Title: PA3787 (M23 family metallopeptidase) in Pseudomonas aeruginosa

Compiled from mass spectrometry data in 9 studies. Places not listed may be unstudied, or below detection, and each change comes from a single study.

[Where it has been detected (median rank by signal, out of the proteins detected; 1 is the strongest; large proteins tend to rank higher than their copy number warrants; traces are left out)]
  cultured cells (Pseudomonas aeruginosa with Pseudomonas phage WCHPA-P1) — #1400 of 3400 (1 study)
  cultured cells — #1700 of 3300 (7 studies, 750 to 2700)
  cultured cells (Pseudomonas aeruginosa with Pseudomonas phage phiKZ) — #1700 of 3000 (2 studies, 1400 to 2100)

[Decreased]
  Pseudomonas aeruginosa clinical isolate LESB58 grown in cation-adjusted Mueller-Hinton broth | carbenicillin (4 h) vs untreated 4 h control | 2.2× (n=4)
  Pseudomonas aeruginosa cultured in LB medium to early stationary phase | oxaborole-resistant mutant 5 vs wild type | 1.6× (n=4)
  Pseudomonas aeruginosa cultured in LB medium to early stationary phase | oxaborole-resistant mutant 10 vs wild type | 1.6× (n=4)